**POLA1, DNA polymerase alpha catalytic subunit, Homo sapiens (entries 1 to 216 of 648)**

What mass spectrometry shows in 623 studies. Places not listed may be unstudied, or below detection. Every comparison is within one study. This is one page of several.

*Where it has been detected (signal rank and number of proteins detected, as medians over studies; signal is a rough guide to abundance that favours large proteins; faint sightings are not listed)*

• hematopoietic stem cells	#100 of 3500 (1 study)
• IMR-32 cells	#230 of 3200 (1 study)
• OCI-Ly1 cells	#490 of 7900 (1 study)
• RCC4 cells	#440 of 6300 (1 study)
• embryoid bodies	#500 of 7200 (1 study)
• PSN1 cells	#580 of 8900 (1 study)
• RC-K8 cells	#550 of 7800 (1 study)
• 143B cells	#440 of 4500 (1 study)
• imBMEP-A cells	#400 of 3500 (1 study)
• cervical squamous cell carcinoma cells	#590 of 6300 (1 study)
• KBM-7 cells	#660 of 7500 (1 study)
• NALM-6 cells	#700 of 8100 (1 study)
• LM2 cells	#740 of 7400 (1 study)
• KYSE-270 cells	#820 of 8300 (1 study)
• C-28/I2 cells	#570 of 3800 (1 study)
• GSC456 glioblastoma stem cells	#810 of 7000 (1 study)
• HaCaT cells (Homo sapiens with Human alphaherpesvirus 1)	#760 of 5800 (1 study)
• lung adenocarcinoma cells	#840 of 7100 (2 studies, 120 to 1600)
• SNU-C5 cells (Homo sapiens with Escherichia coli)	#960 of 9100 (1 study)
• TEX cells	#850 of 6800 (1 study)
• SNU-C5 cells	#920 of 8000 (1 study)
• COR-L24 cells	#980 of 8500 (1 study)
• PNT1A cells	#790 of 5300 (1 study)
• K029A cells	#890 of 6600 (1 study)
• giant cell tumor of bone cells	#990 of 7000 (1 study)
• 1321N1 cells	#1200 of 11000 (1 study)
• BJ-5ta cells	#960 of 6400 (1 study)
• MEL202 R625G-DEG cells	#1100 of 7900 (1 study)
• U1 cells (Homo sapiens with Human immunodeficiency virus 1)	#970 of 6400 (1 study)
• fibroblasts (Homo sapiens with Murine respirovirus)	#1100 of 7300 (1 study)
• stem cell-derived cerebral organoids	#950 of 5600 (1 study)
• patient-derived glioblastoma cells	#820 of 4100 (1 study)
• HEK293A cells	#860 of 4400 (1 study)
• colon goblet cells	#1100 of 6800 (1 study)
• OVCAR-8 cells	#1100 of 6600 (1 study)
• QBI-293 cells	#1100 of 7000 (1 study)
• MOLT-4 cells	#1000 of 5600 (2 studies, 760 to 1300)
• JJN-3 cells	#1300 of 8400 (1 study)
• Flp-In T-REx 293 cells	#1300 of 8300 (1 study)
• MFM223 and MDA-MB-231 cells	#1200 of 6900 (1 study)
• embryonic stem cells	#1300 of 7200 (5 studies, 530 to 3000)
• 1BR3-hTERT cells	#1300 of 7400 (1 study)
• cultured breast cell line	#1300 of 6900 (1 study)
• osteosarcoma cells	#1300 of 7100 (1 study)
• D283 Med cells	#1500 of 9600 (1 study)
• A549-hACE2 cells (Homo sapiens with Severe acute respiratory syndrome coronavirus 2)	#1300 of 6700 (1 study)
• hESC-derived organoids	#1400 of 7200 (1 study)
• RPTEC/TERT1 cells	#1000 of 4000 (1 study)
• NCH82 cells	#830 of 2600 (1 study)
• NCI-H1568 cells	#1400 of 7200 (1 study)
• ovarian clear cell carcinoma cells	#1300 of 6100 (1 study)
• RKO cells	#1200 of 5600 (8 studies, middle half 1000 to 2600)
• Mast97 cells	#1500 of 8700 (1 study)
• NCI-H929 cells	#1500 of 8500 (1 study)
• MAST109 cells	#1500 of 8700 (1 study)
• Hep3B2.1-7 cells	#1300 of 6600 (1 study)
• H9 embryonic stem cells	#1100 of 4600 (1 study)
• A549-hACE2 cells	#1400 of 6700 (1 study)
• A549 cells (Homo sapiens with Influenza A virus)	#1400 of 7100 (4 studies, 1000 to 4600)
• UM-UC-3 cells	#1100 of 4100 (2 studies, 950 to 1300)
• HPB-ALL cells	#980 of 3200 (1 study)
• T24 cells	#1300 of 5700 (3 studies, 630 to 1800)
• mammary epithelial and breast cancer cell lines	#1100 of 4300 (1 study)
• 293T cells	#1500 of 7600 (1 study)
• 293T cells (Homo sapiens with Severe acute respiratory syndrome coronavirus 2)	#1500 of 7600 (1 study)
• colon organoids	#1300 of 5400 (2 studies, 1000 to 1600)
• SaOS-2 cells	#1500 of 7000 (1 study)
• HAP1 cells	#1500 of 7000 (12 studies, middle half 1100 to 2000)
• transplanted colon organoids	#1200 of 4700 (1 study)
• SW620 cells	#1500 of 6700 (4 studies, 1300 to 1800)
• SNU-423 cells	#1500 of 6600 (1 study)
• RPE1 cells	#1100 of 3800 (2 studies, 850 to 1400)
• T-REx-293 cells	#1500 of 7100 (2 studies, 570 to 2500)
• TIG-3 cells	#1500 of 6700 (1 study)
• HUVEC-CS cells	#1400 of 5900 (1 study)
• SK-HEP-1 cells	#1100 of 3600 (1 study)
• LS180 cells	#1900 of 11000 (1 study)
• NCI-H660 cells	#1800 of 9500 (1 study)
• HT-29 cells	#1700 of 8300 (4 studies, 1400 to 2700)
• DLD-1 cells	#1400 of 5200 (6 studies, 89 to 4000)
• cancer cell lines	#1600 of 6900 (2 studies, 1400 to 1800)
• TT cells	#1800 of 8100 (1 study)
• HaCaT cells	#1800 of 8400 (3 studies, 750 to 2200)
• Huh7 cells (Homo sapiens with MERS coronavirus)	#1600 of 6900 (1 study)
• HL-60 cells	#1500 of 5500 (4 studies, 840 to 2400)
• SCC13 cells	#1300 of 4400 (1 study)
• SU.86.86 cells	#1800 of 7900 (1 study)
• T-ALL cells	#1700 of 7500 (1 study)
• SUP-T1 cells	#1100 of 3100 (1 study)
• P12-ICHIKAWA cells	#1200 of 3300 (1 study)
• CCRF-CEM cells	#1200 of 3600 (1 study)
• SW480 cells	#1700 of 6700 (8 studies, middle half 1200 to 2200)
• U937 cells	#1500 of 5400 (6 studies, 540 to 2400)
• A549 cells (Homo sapiens with Human adenovirus C serotype 5)	#1600 of 5600 (1 study)
• KM12L4a cells	#1600 of 5600 (1 study)
• HFFF-TERT fibroblasts (Homo sapiens with Vaccinia virus)	#1800 of 6900 (2 studies)
• KCNR cells	#2000 of 8700 (1 study)
• A673 cells	#1600 of 5900 (2 studies, 1000 to 2300)
• A549-ACE2 cells (Homo sapiens with Severe acute respiratory syndrome coronavirus 2)	#1600 of 5700 (3 studies, 930 to 3500)
• A549-ACE2 cells	#1600 of 5700 (3 studies, 750 to 3600)
• SW480 and SW620 cells	#1300 of 3700 (1 study)
• OCI-AML2 cells	#1600 of 5200 (2 studies, 990 to 2200)
• iPSC-derived neurons	#1700 of 6300 (2 studies)
• germinal vesicle oocytes	#1700 of 6000 (1 study)
• induced pluripotent stem cells	#1900 of 7500 (16 studies, middle half 1700 to 2400)
• ovarian tumor	#1800 of 6400 (1 study)
• BT-474 cells	#1700 of 6100 (3 studies, 1300 to 1900)
• Huh1 cells	#1700 of 5900 (2 studies, 1300 to 2100)
• HFFF-TERT fibroblasts	#1900 of 6900 (2 studies, 1800 to 1900)
• glioma stem cells	#1900 of 7000 (3 studies, 1900 to 3500)
• CHME3 cells	#1400 of 3800 (1 study)
• SK-MEL-239 cells	#1500 of 4700 (1 study)
• PEER cells	#1300 of 3400 (1 study)
• HT-1080 cells	#2100 of 8200 (3 studies, 1800 to 2700)
• LS1034 cells	#2000 of 7900 (1 study)
• U2OS cells	#1900 of 6700 (12 studies, middle half 1100 to 2400)
• WPMY-1 cells	#1300 of 3100 (1 study)
• HEK293T cells	#1700 of 5600 (40 studies, middle half 1100 to 2300)
• T cells	#1600 of 4900 (2 studies, 1400 to 1800)
• LM3 cells	#1700 of 5300 (1 study)
• K562 cells	#1900 of 6500 (18 studies, middle half 1300 to 2400)
• HFF-1 cells	#2000 of 7200 (2 studies, 1900 to 2100)
• iPSC-derived cardiomyocytes	#1900 of 6200 (3 studies, 1600 to 5100)
• Huh7 cells	#2100 of 7600 (7 studies, 1200 to 5000)
• MDA-MB-231-LM2 cells	#1800 of 5600 (1 study)
• melanoma cells	#2000 of 7400 (1 study)
• SW1463 cells	#2200 of 8600 (1 study)
• THP-1 cells	#1800 of 6000 (8 studies, middle half 1300 to 2500)
• HEK293 cells	#1800 of 6000 (45 studies, middle half 1200 to 2200)
• iPS cells	#1400 of 3400 (5 studies, 960 to 1700)
• MCF7 and T47D cells	#2100 of 7400 (1 study)
• skull	#1700 of 5100 (1 study)
• MOLT-16 cells	#1400 of 3400 (1 study)
• ALL-SIL cells	#1400 of 3300 (1 study)
• C1R cells	#1200 of 2200 (1 study)
• 2-cell embryo	#1900 of 6100 (1 study)
• foreskin fibroblasts	#2100 of 7200 (1 study)
• A375 cells	#1900 of 6000 (11 studies, middle half 1400 to 2400)
• MOLM-13 cells	#1900 of 5800 (3 studies, 1600 to 2600)
• Ramos cells	#1800 of 5500 (4 studies, 1700 to 2000)
• LOUCY cells	#1500 of 3600 (1 study)
• SH-SY5Y cells	#2200 of 8000 (10 studies, middle half 1700 to 3500)
• bone marrow mesenchymal stem cells	#2100 of 7100 (1 study)
• C3A cells	#1500 of 3400 (1 study)
• A549 cells (Homo sapiens with Influenza B virus)	#1800 of 5300 (1 study)
• SUM159PT cells	#2000 of 6000 (4 studies, 1300 to 3400)
• lymphoma cell lines	#2400 of 9100 (1 study)
• SK-N-BE(2) cells (Homo sapiens with Human alphaherpesvirus 3)	#1900 of 5600 (1 study)
• EA.hy926 cells	#2300 of 7900 (2 studies, 190 to 4400)
• RS4;11 cells	#2000 of 5800 (1 study)
• THP-1 cells (Homo sapiens with Semliki Forest virus)	#1800 of 4900 (1 study)
• OV81.2 cells	#2200 of 7200 (1 study)
• pelvis	#1900 of 5400 (1 study)
• PL-21 cells	#2000 of 5700 (1 study)
• MDA-MB-468 cells	#2000 of 6200 (4 studies, 1300 to 3000)
• HSB-2 cells	#1500 of 3300 (1 study)
• Ewing sarcoma xenograft tumors (Homo sapiens with Mus musculus)	#2000 of 5600 (1 study)
• naive pluripotent stem cells	#1700 of 4300 (1 study)
• neuroblastoma cells	#1600 of 3800 (1 study)
• GP2d cells	#2100 of 6200 (1 study)
• SK-BR-3 cells	#2000 of 5600 (1 study)
• bladder cancer cell lines	#1900 of 4900 (1 study)
• pelvis bone marrow	#2000 of 5500 (1 study)
• Panc 10.05 cells	#2000 of 5500 (1 study)
• Jurkat cells	#2200 of 6500 (14 studies, middle half 1800 to 3200)
• SW1990 cells	#2200 of 7000 (1 study)
• EBC-1 cells	#2300 of 7100 (1 study)
• SK-MEL-28 cells	#2800 of 11000 (1 study)
• mesangial cells	#2300 of 6800 (1 study)
• MM.1S cells	#2200 of 6400 (6 studies, 910 to 3200)
• LX-2 cells	#2300 of 7300 (2 studies, 1900 to 2800)
• neural progenitor cells	#2200 of 6500 (4 studies, 940 to 3500)
• SEM cells	#2500 of 8100 (1 study)
• A2780 cells	#2400 of 7300 (3 studies, 130 to 3200)
• NT2-D1 cells	#1900 of 4800 (1 study)
• PANC-1 cells	#2400 of 7200 (4 studies, 360 to 5100)
• Ishikawa cells	#2300 of 6800 (1 study)
• ML-2 cells	#2200 of 5800 (1 study)
• skull bone marrow	#1900 of 4300 (1 study)
• SIG-M5 cells	#2200 of 5800 (1 study)
• HMC3 cells	#2600 of 8100 (2 studies, 180 to 5000)
• KARPAS-45 cells	#1700 of 3400 (1 study)
• SD-1 cells	#2200 of 5700 (1 study)
• HEK293 Flp-In cells	#2700 of 8400 (1 study)
• vertebra bone marrow	#2200 of 5400 (1 study)
• KG-1 cells	#2300 of 6000 (1 study)
• Huh7 cells (Homo sapiens with Severe acute respiratory syndrome coronavirus 2)	#2300 of 5900 (2 studies, 2000 to 2500)
• LN-18 cells	#1400 of 2300 (1 study)
• NIH:OVCAR-3 cells	#2100 of 4900 (1 study)
• EOL-1 cells	#2300 of 5900 (1 study)
• LNCaP AI cells	#2400 of 6700 (1 study)
• vertebra	#2300 of 5700 (1 study)
• bone marrow mesenchymal stromal cells	#2300 of 5800 (1 study)
• HCT116 cells	#2300 of 6000 (23 studies, middle half 1500 to 2800)
• MIA PaCa-2 cells	#2300 of 6100 (7 studies, 910 to 4500)
• IGROV1 cells	#2200 of 5200 (1 study)
• Burkitt lymphoma tumor	#2100 of 4900 (1 study)
• KM12 cells	#2500 of 6700 (1 study)
• H4 cells	#2200 of 5100 (1 study)
• LS174T cells	#2300 of 6000 (1 study)
• OCI-AML5 cells	#2300 of 5900 (1 study)
• synovial fibroblasts	#2300 of 6000 (1 study)
• A549 cells	#2500 of 6700 (20 studies, middle half 1600 to 3500)
• HFFF-TERT fibroblasts (Homo sapiens with Human betaherpesvirus 5)	#2400 of 6200 (1 study)
• MV4-11 cells	#2500 of 6700 (5 studies, 1900 to 3900)
• AC16 cells	#2500 of 6500 (2 studies, 1700 to 3200)
• KG-1a cells	#2400 of 6000 (1 study)
• osteoblasts	#2600 of 7100 (1 study)
• Kasumi-1 cells	#2100 of 4500 (3 studies, 1500 to 2700)
• Mono-Mac-6 cells	#2400 of 6000 (1 study)
• renal proximal tubular epithelial cells (Homo sapiens with BK polyomavirus)	#2700 of 7500 (1 study)
• PLB-985 cells	#2400 of 5900 (1 study)
• THP-1 macrophages (Homo sapiens with Vaccinia virus)	#2700 of 7200 (1 study)
• brain microvascular endothelial cells	#2500 of 6500 (2 studies, 350 to 4700)
• OVCAR-3 cells	#2900 of 8700 (2 studies, 2600 to 3300)
• SK-OV-3 cells	#2200 of 4900 (1 study)